# Macaca mulatta PSMD12, 26S proteasome non-ATPase regulatory subunit 12

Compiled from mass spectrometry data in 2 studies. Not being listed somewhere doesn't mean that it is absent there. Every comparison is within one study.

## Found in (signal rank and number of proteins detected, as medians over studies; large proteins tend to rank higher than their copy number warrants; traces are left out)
pancreas — no. 1400 of 5300 (1 study)
duodenum — no. 1600 of 5900 (1 study)
pituitary gland — no. 1800 of 7200 (1 study)
cecum — no. 1800 of 6500 (1 study)
seminal plasma — no. 900 of 1600 (1 study)
thymus — no. 1800 of 6800 (1 study)
skin of back — no. 1700 of 5300 (1 study)
spleen — no. 1900 of 6400 (1 study)
stomach — no. 2000 of 6600 (1 study)
adrenal gland — no. 2100 of 7100 (1 study)
liver — no. 1800 of 4900 (1 study)
skeletal muscle — no. 1200 of 2000 (1 study)
ileocecum — no. 2000 of 5300 (1 study)
hypothalamus — no. 2100 of 6100 (1 study)
supramarginal gyrus — no. 2200 of 6200 (1 study)
lung — no. 2200 of 6200 (1 study)
superior temporal gyrus — no. 2300 of 6000 (1 study)
kidney — no. 2300 of 5900 (1 study)
hippocampus — no. 2300 of 5800 (1 study)
femoral artery — no. 2000 of 3500 (1 study)
facial skin — no. 2000 of 3400 (1 study)
thyroid gland — no. 2500 of 5000 (1 study)
ovary — no. 2400 of 4400 (1 study)
carotid artery — no. 2400 of 4500 (1 study)
fallopian tube — no. 2900 of 6400 (1 study)
uterus — no. 2600 of 4800 (1 study)
frontal pole — no. 3100 of 6000 (1 study)
aortic arch — no. 3100 of 4800 (1 study)